Cricetulus griseus I79_004301 (26S proteasome non-ATPase regulatory subunit 9) [G3H256]

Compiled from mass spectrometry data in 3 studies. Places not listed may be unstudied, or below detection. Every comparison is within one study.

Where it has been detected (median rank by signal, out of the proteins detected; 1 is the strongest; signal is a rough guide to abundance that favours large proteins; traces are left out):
* CHO cells: no. 260 of 1100 (1 study)
* CHO-K1 cells: no. 490 of 910 (1 study)

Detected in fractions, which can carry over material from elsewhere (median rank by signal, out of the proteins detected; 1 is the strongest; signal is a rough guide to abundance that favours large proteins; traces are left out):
* CHO cells, subcellular fractions pooled: no. 820 of 4600 (1 study)

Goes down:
* CHO DP-12 cells in fed-batch suspension culture, day 8 | concentrated feed (hyperosmolality) vs control medium addition, day 8 | 1.8× (n=4)